Protein content of post-mortem frontal cortex from non-demented human donors [1-414 of 4141]

Frontal cortex from the superior and medial frontal gyrus of non-demented donors, with Braak stages 0 to 3, was obtained from a brain bank. Braak stage measures how far tau tangle pathology has spread through the brain. Tissue was homogenized in a mild detergent buffer, and the cleared extract was digested and analysed by label-free mass spectrometry.

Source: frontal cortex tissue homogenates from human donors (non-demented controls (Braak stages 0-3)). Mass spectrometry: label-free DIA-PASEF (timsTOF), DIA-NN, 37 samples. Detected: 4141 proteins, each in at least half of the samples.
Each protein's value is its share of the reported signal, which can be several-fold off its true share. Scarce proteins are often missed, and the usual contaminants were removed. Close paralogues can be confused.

Rank,Gene name,Protein id,Amount (%),Seen in
1,DPYSL2,Q16555,2.6,37/37
2,MBP,P02686,1.5,37/37
3,CLTC,Q00610,1.3,37/37
4,PPIA,P62937,1.1,37/37
5,GAPDH,P04406,1.1,37/37
6,ATP1A3,P13637,0.85,37/37
7,PLP1,P60201,0.85,37/37
8,MDH2,P40926,0.84,37/37
9,ATP5F1B,P06576,0.83,37/37
10,ACTB,P60709,0.77,37/37
11,ENO1,P06733,0.75,37/37
12,HSP90AA1,P07900,0.72,37/37
13,CKB,P12277,0.67,37/37
14,FTH1,P02794,0.65,37/37
15,SLC25A6,P12236,0.64,37/37
16,SYN1,P17600,0.63,37/37
17,HSPE1,P61604,0.62,37/37
18,ATP5F1A,P25705,0.61,37/37
19,CALM1/CALM2/CALM3,P0DP23,0.59,37/37
20,PGAM1,P18669,0.55,37/37
21,LDHB,P07195,0.54,37/37
22,CNP,P09543,0.54,37/37
23,HSPA8,P11142,0.53,37/37
24,PSAP,P07602,0.48,37/37
25,UCHL1,P09936,0.47,37/37
26,DDAH1,O94760,0.46,37/37
27,CYCS,P99999,0.45,37/37
28,YWHAE,P62258,0.44,37/37
29,GNAO1,P09471,0.43,37/37
30,TPI1,P60174,0.42,37/37
31,CBR1,P16152,0.42,37/37
32,TUBA4A,P68366,0.41,37/37
33,GFAP,P14136,0.39,37/37
34,CS,O75390,0.38,37/37
35,ENO2,P09104,0.38,37/37
36,PEBP1,P30086,0.37,37/37
37,GNB1,P62873,0.37,37/37
38,TUBB4A,P04350,0.35,37/37
39,ATP1A1,P05023,0.35,37/37
40,MDH1,P40925,0.35,37/37
41,ALDOA,P04075,0.34,37/37
42,PGK1,P00558,0.34,37/37
43,NME1,P15531,0.34,37/37
44,PKM,P14618,0.34,37/37
45,MAG,P20916,0.33,37/37
46,ATP1B1,P05026,0.32,37/37
47,ALB,P02768,0.31,37/37
48,SYP,P08247,0.31,37/37
49,SOD1,P00441,0.28,37/37
50,GLO1,Q04760,0.28,37/37
51,FTL,P02792,0.27,37/37
52,YWHAZ,P63104,0.27,37/37
53,NCAM1,P13591,0.27,37/37
54,STXBP1,P61764,0.25,37/37
55,CKMT1A,P12532,0.25,37/37
56,COX4I1,P13073,0.24,37/37
57,PRDX1,Q06830,0.23,37/37
58,SPTBN1,Q01082,0.23,37/37
59,HK1,P19367,0.23,37/37
60,PRDX5,P30044,0.22,37/37
61,NPTN,Q9Y639,0.21,37/37
62,FH,P07954,0.21,37/37
63,AHCYL1,O43865,0.2,37/37
64,GNB2,P62879,0.2,37/37
65,NRCAM,Q92823,0.19,37/37
66,GLUD1,P00367,0.19,37/37
67,DBI,P07108,0.19,37/37
68,SLC25A3,Q00325,0.19,37/37
69,AMPH,P49418,0.19,37/37
70,MOG,Q16653,0.18,37/37
71,PRDX2,P32119,0.18,37/37
72,LGALS1,P09382,0.18,37/37
73,NAPG,Q99747,0.18,37/37
74,SH3GL2,Q99962,0.17,37/37
75,ACO2,Q99798,0.17,37/37
76,HINT1,P49773,0.17,37/37
77,SYNGR1,O43759,0.17,37/37
78,PYGB,P11216,0.17,37/37
79,IDH2,P48735,0.17,37/37
80,CA2,P00918,0.17,37/37
81,FAM107B,Q9H098,0.17,37/37
82,PRDX6,P30041,0.16,37/37
83,TNR,Q92752,0.16,37/37
84,GDI1,P31150,0.16,37/37
85,SYN2,Q92777,0.16,37/37
86,GPM6A,P51674,0.16,37/37
87,QDPR,P09417,0.16,37/37
88,EEF1A2,Q05639,0.16,37/37
89,IGSF8,Q969P0,0.16,37/37
90,RTN3,O95197,0.16,37/37
91,MAPK1,P28482,0.16,37/37
92,SIRT2,Q8IXJ6,0.15,37/37
93,CYC1,P08574,0.15,37/37
94,VSNL1,P62760,0.15,37/37
95,HPRT1,P00492,0.15,37/37
96,ALDOC,P09972,0.15,37/37
97,GOT1,P17174,0.15,37/37
98,CISD1,Q9NZ45,0.15,37/37
99,SNCB,Q16143,0.15,37/37
100,STX1B,P61266,0.15,37/37
101,DPP6,P42658,0.15,37/37
102,PARK7,Q99497,0.15,37/37
103,LDHA,P00338,0.15,37/37
104,ARL6IP5,O75915,0.15,37/37
105,HSP90AB1,P08238,0.15,37/37
106,SEPTIN7,Q16181,0.15,37/37
107,MIF,P14174,0.14,37/37
108,HSP90B1,P14625,0.14,37/37
109,STMN1,P16949,0.14,37/37
110,GOT2,P00505,0.14,37/37
111,CTSD,P07339,0.14,37/37
112,MARCKS,P29966,0.14,37/37
113,SNCA,P37840,0.14,37/37
114,TUBB3,Q13509,0.14,37/37
115,CFL1,P23528,0.14,37/37
116,ALDH2,P05091,0.14,37/37
117,SLC3A2,P08195,0.14,37/37
118,TUBA1C,Q9BQE3,0.14,37/37
119,SLC1A2,P43004,0.14,37/37
120,SNAP91,O60641,0.14,37/37
121,HBD,P02042,0.13,37/37
122,OTUB1,Q96FW1,0.13,37/37
123,BCAN,Q96GW7,0.13,37/37
124,ATP6V1A,P38606,0.13,37/37
125,ESD,P10768,0.13,37/37
126,REEP5,Q00765,0.13,37/37
127,SPTAN1,Q13813,0.13,37/37
128,CDC42,P60953,0.13,37/37
129,UBC,P0CG48,0.13,37/37
130,GPI,P06744,0.13,37/37
131,SLC17A7,Q9P2U7,0.13,37/37
132,GDA,Q9Y2T3,0.12,37/37
133,SEPTIN3,Q9UH03,0.12,37/37
134,PPP2R1A,P30153,0.12,37/37
135,SNAP25,P60880,0.12,37/37
136,CRYAB,P02511,0.12,37/37
137,TUBB2A,Q13885,0.12,37/37
138,TAGLN3,Q9UI15,0.12,37/37
139,ATP6V1B2,P21281,0.12,37/37
140,HMGB1,P09429,0.12,37/37
141,SLC25A4,P12235,0.11,37/37
142,UQCRQ,O14949,0.11,37/37
143,ANXA6,P08133,0.11,37/37
144,FSCN1,Q16658,0.11,37/37
145,TKT,P29401,0.11,37/37
146,NFASC,O94856,0.11,37/37
147,ATP6V0A1,Q93050,0.11,37/37
148,CNDP2,Q96KP4,0.11,37/37
149,CD47,Q08722,0.11,37/37
150,UQCRC1,P31930,0.11,37/37
151,HP,P00738,0.11,37/37
152,PPP3CA,Q08209,0.11,37/37
153,PEA15,Q15121,0.11,37/37
154,CRMP1,Q14194,0.11,37/37
155,HSPA1A/HSPA1B,P0DMV8,0.1,37/37
156,GSTO1,P78417,0.1,37/37
157,CCT7,Q99832,0.1,37/37
158,GLUL,P15104,0.1,37/37
159,ALDH6A1,Q02252,0.1,37/37
160,ATP5PO,P48047,0.1,37/37
161,RAB33B,Q9H082,0.1,25/37
162,PDXK,O00764,0.1,37/37
163,CADM2,Q8N3J6,0.1,37/37
164,VDAC1,P21796,0.1,37/37
165,FABP3,P05413,0.1,37/37
166,CPLX2,Q6PUV4,0.1,37/37
167,NDUFS2,O75306,0.099,37/37
168,ACTA2,P62736,0.099,37/37
169,GSN,P06396,0.099,37/37
170,VCAN,P13611,0.098,37/37
171,DPYSL3,Q14195,0.098,37/37
172,SH3GLB2,Q9NR46,0.097,37/37
173,TMSB4X,P62328,0.094,37/37
174,COX5B,P10606,0.094,37/37
175,PADI2,Q9Y2J8,0.093,37/37
176,RAB2A,P61019,0.093,37/37
177,ARF3/ARF1,P61204,0.093,37/37
178,PALM,O75781,0.092,37/37
179,PSAT1,Q9Y617,0.092,37/37
180,ABAT,P80404,0.092,37/37
181,RAC1,P63000,0.091,37/37
182,ATP6V1D,Q9Y5K8,0.091,37/37
183,SCRN1,Q12765,0.091,37/37
184,PHGDH,O43175,0.091,37/37
185,HSPD1,P10809,0.09,37/37
186,AK1,P00568,0.09,37/37
187,CCT4,P50991,0.09,37/37
188,SYT1,P21579,0.089,37/37
189,VAPA,Q9P0L0,0.089,37/37
190,CTNNA2,P26232,0.088,37/37
191,UQCRH,P07919,0.087,37/37
192,DNM1,Q05193,0.087,37/37
193,TF,P02787,0.086,37/37
194,SEPTIN8,Q92599,0.086,37/37
195,SYNGR3,O43761,0.086,37/37
196,SOD2,P04179,0.085,37/37
197,PACSIN1,Q9BY11,0.085,37/37
198,NME2,P22392,0.085,37/37
199,ALDH7A1,P49419,0.085,37/37
200,BSG,P35613,0.085,37/37
201,PITPNA,Q00169,0.084,37/37
202,PFKM,P08237,0.084,37/37
203,ADD2,P35612,0.084,37/37
204,NEDD8,Q15843,0.084,37/37
205,TALDO1,P37837,0.083,37/37
206,CADM4,Q8NFZ8,0.083,37/37
207,SUCLG1,P53597,0.083,37/37
208,NIPSNAP2,O75323,0.083,37/37
209,SERPINA1,P01009,0.083,37/37
210,OPA1,O60313,0.083,37/37
211,IDH3A,P50213,0.082,37/37
212,ATP1A2,P50993,0.082,37/37
213,SRI,P30626,0.082,37/37
214,YWHAQ,P27348,0.082,37/37
215,FKBP1A,P62942,0.081,37/37
216,GET3,O43681,0.081,37/37
217,SEPTIN2,Q15019,0.081,37/37
218,SLC1A3,P43003,0.081,37/37
219,SLC25A22,Q9H936,0.08,37/37
220,ORM1,P02763,0.08,37/37
221,CD9,P21926,0.08,37/37
222,TPP1,O14773,0.079,37/37
223,PDHA1,P08559,0.078,37/37
224,DNM1L,O00429,0.078,37/37
225,YWHAG,P61981,0.077,37/37
226,GNAS,P63092,0.077,37/37
227,APOA1,P02647,0.077,37/37
228,PCMT1,P22061,0.077,37/37
229,ACOT7,O00154,0.077,37/37
230,LANCL1,O43813,0.077,37/37
231,NDUFS3,O75489,0.077,37/37
232,LGALSL,Q3ZCW2,0.076,37/37
233,HEPACAM,Q14CZ8,0.076,37/37
234,WASL,O00401,0.076,37/37
235,TPPP3,Q9BW30,0.075,37/37
236,ANXA5,P08758,0.075,37/37
237,RAB3A,P20336,0.074,37/37
238,PRDX3,P30048,0.074,37/37
239,VPS29,Q9UBQ0,0.074,37/37
240,RTN1,Q16799,0.074,37/37
241,AP2S1,P53680,0.073,37/37
242,SYNJ1,O43426,0.073,37/37
243,SEPTIN5,Q99719,0.073,37/37
244,ATP2B4,P23634,0.073,37/37
245,COX6C,P09669,0.072,37/37
246,ERMN,Q8TAM6,0.072,37/37
247,NDRG2,Q9UN36,0.072,37/37
248,SV2A,Q7L0J3,0.072,37/37
249,TPM3,P06753,0.072,37/37
250,SLC25A11,Q02978,0.071,37/37
251,ADH5,P11766,0.071,37/37
252,HSPH1,Q92598,0.07,37/37
253,EEF1G,P26641,0.07,37/37
254,FXYD6,Q9H0Q3,0.07,37/37
255,SEPTIN11,Q9NVA2,0.07,37/37
256,OXR1,Q8N573,0.07,37/37
257,THY1,P04216,0.07,37/37
258,VDAC2,P45880,0.07,37/37
259,NDUFS1,P28331,0.069,37/37
260,RAB14,P61106,0.069,37/37
261,RAB5C,P51148,0.069,37/37
262,CNTN1,Q12860,0.068,37/37
263,ATP5F1C,P36542,0.068,37/37
264,AHNAK,Q09666,0.067,37/37
265,GPX1,P07203,0.067,37/37
266,ATP5PD,O75947,0.067,37/37
267,SFXN3,Q9BWM7,0.067,37/37
268,NDUFS6,O75380,0.067,37/37
269,HSPA9,P38646,0.067,37/37
270,IGHG1,P01857,0.066,37/37
271,MAOB,P27338,0.066,37/37
272,CANX,P27824,0.066,37/37
273,MAP1A,P78559,0.066,37/37
274,ATP2B2,Q01814,0.066,37/37
275,HSPA5,P11021,0.065,37/37
276,RAN,P62826,0.065,37/37
277,BLVRB,P30043,0.065,37/37
278,DLD,P09622,0.065,37/37
279,PTPN11,Q06124,0.065,37/37
280,TPPP,O94811,0.065,37/37
281,FABP5,Q01469,0.064,37/37
282,MT-CO2,P00403,0.064,37/37
283,TAGLN,Q01995,0.064,37/37
284,EHD3,Q9NZN3,0.064,37/37
285,HDHD2,Q9H0R4,0.064,37/37
286,PCSK1N,Q9UHG2,0.063,37/37
287,MAP1LC3A,Q9H492,0.063,37/37
288,PHYHIPL,Q96FC7,0.063,37/37
289,MAPT,P10636,0.063,37/37
290,ALDH5A1,P51649,0.063,37/37
291,PURA,Q00577,0.063,37/37
292,PFN1,P07737,0.063,37/37
293,VIM,P08670,0.063,37/37
294,ADD1,P35611,0.063,37/37
295,FHL1,Q13642,0.062,37/37
296,NDUFA7,O95182,0.062,37/37
297,GNAI2,P04899,0.062,37/37
298,GSTP1,P09211,0.062,37/37
299,AP2B1,P63010,0.062,37/37
300,MYH9,P35579,0.061,37/37
301,ATP2B1,P20020,0.061,37/37
302,VCP,P55072,0.061,37/37
303,NDUFA4,O00483,0.06,37/37
304,EPB41L3,Q9Y2J2,0.06,37/37
305,EZR,P15311,0.06,37/37
306,DPYSL4,O14531,0.06,37/37
307,APP,P05067,0.06,37/37
308,CLTA,P09496,0.06,37/37
309,ACTR3,P61158,0.06,37/37
310,HADHB,P55084,0.06,37/37
311,NAPB,Q9H115,0.06,37/37
312,SIRPA,P78324,0.059,37/37
313,HMOX2,P30519,0.059,37/37
314,PDHB,P11177,0.059,37/37
315,BIN1,O00499,0.059,37/37
316,GNG7,O60262,0.058,37/37
317,OXCT1,P55809,0.058,37/37
318,NHERF1,O14745,0.058,37/37
319,ATP5F1D,P30049,0.058,37/37
320,CLTB,P09497,0.058,37/37
321,ARPC2,O15144,0.058,37/37
322,UGP2,Q16851,0.058,37/37
323,AP2M1,Q96CW1,0.058,37/37
324,RAB1B,Q9H0U4,0.057,37/37
325,EEF2,P13639,0.057,37/37
326,CEND1,Q8N111,0.057,37/37
327,PVALB,P20472,0.057,37/37
328,GSTM3,P21266,0.057,37/37
329,COX7A2,P14406,0.057,37/37
330,RHOA,P61586,0.056,37/37
331,ACAA2,P42765,0.056,37/37
332,MAPRE3,Q9UPY8,0.056,37/37
333,SLC25A5,P05141,0.056,37/37
334,LAP3,P28838,0.056,37/37
335,CALR,P27797,0.056,37/37
336,IMPDH2,P12268,0.056,37/37
337,ATP2A2,P16615,0.056,37/37
338,SNCG,O76070,0.056,37/37
339,CA1,P00915,0.055,37/37
340,CRYZ,Q08257,0.055,37/37
341,TRAP1,Q12931,0.055,37/37
342,CST3,P01034,0.055,37/37
343,CAMK2A,Q9UQM7,0.055,37/37
344,S100B,P04271,0.055,37/37
345,GDI2,P50395,0.055,37/37
346,SDHB,P21912,0.055,37/37
347,S100A13,Q99584,0.055,37/37
348,CFL2,Q9Y281,0.055,37/37
349,NCAN,O14594,0.054,37/37
350,RAB11B,Q15907,0.054,37/37
351,FAM162A,Q96A26,0.054,37/37
352,AAK1,Q2M2I8,0.054,37/37
353,UQCRFS1,P47985,0.054,37/37
354,CDC37,Q16543,0.054,37/37
355,HSPA4,P34932,0.054,37/37
356,RAB6A,P20340,0.054,37/37
357,PTGDS,P41222,0.053,37/37
358,TBCA,O75347,0.053,37/37
359,GANAB,Q14697,0.053,37/37
360,NAPA,P54920,0.053,37/37
361,YWHAB,P31946,0.053,37/37
362,PRKAR2A,P13861,0.053,37/37
363,PDCD6,O75340,0.053,37/37
364,NDRG4,Q9ULP0,0.053,37/37
365,PFN2,P35080,0.053,37/37
366,ME3,Q16798,0.053,37/37
367,L1CAM,P32004,0.053,37/37
368,PPT1,P50897,0.053,37/37
369,DDT,P30046,0.052,37/37
370,VAPB,O95292,0.052,37/37
371,IDH3G,P51553,0.052,37/37
372,ALDH9A1,P49189,0.052,37/37
373,NIPSNAP1,Q9BPW8,0.052,37/37
374,ACTN1,P12814,0.052,37/37
375,UQCRC2,P22695,0.051,37/37
376,CTSB,P07858,0.051,37/37
377,CCT6A,P40227,0.051,37/37
378,STIP1,P31948,0.051,37/37
379,GLS,O94925,0.051,37/37
380,UBA1,P22314,0.05,37/37
381,TCEAL6,Q6IPX3,0.05,37/37
382,NUTF2,P61970,0.05,37/37
383,CSTB,P04080,0.05,37/37
384,CARS1,P49589,0.05,37/37
385,PDXP,Q96GD0,0.05,37/37
386,NDUFAB1,O14561,0.05,37/37
387,EIF4A2,Q14240,0.049,37/37
388,PPP2CA,P67775,0.049,37/37
389,PKN1,Q16512,0.049,37/37
390,MAP2,P11137,0.049,37/37
391,RAP1GDS1,P52306,0.049,37/37
392,ATP1B3,P54709,0.049,37/37
393,ATP5PB,P24539,0.049,37/37
394,PAK1,Q13153,0.049,37/37
395,CYB5R3,P00387,0.049,37/37
396,SCG2,P13521,0.049,37/37
397,PTPRT,O14522,0.049,37/37
398,KRAS,P01116,0.049,37/37
399,APOD,P05090,0.048,37/37
400,HADHA,P40939,0.048,37/37
401,ASRGL1,Q7L266,0.048,37/37
402,CNRIP1,Q96F85,0.048,37/37
403,PLXNA4,Q9HCM2,0.048,37/37
404,DLST,P36957,0.048,37/37
405,SH3BGRL,O75368,0.048,37/37
406,CADM3,Q8N126,0.048,37/37
407,COX6A1,P12074,0.048,37/37
408,PDIA3,P30101,0.048,37/37
409,TXN,P10599,0.048,37/37
410,NPEPPS,P55786,0.048,37/37
411,PPIB,P23284,0.048,37/37
412,HGS,O14964,0.048,37/37
413,UBE2N,P61088,0.047,37/37
414,SDHA,P31040,0.047,37/37

Haemoglobin chains and albumin rank high because post-mortem brain retains blood. Myelin proteins (MBP, PLP1, CNP, MAG) mark white matter and oligodendrocytes, while synapsins, synaptophysin, the neuronal Na/K-ATPase ATP1A3 and glycolytic enzymes reflect the neuronal and energy-metabolism content of grey matter.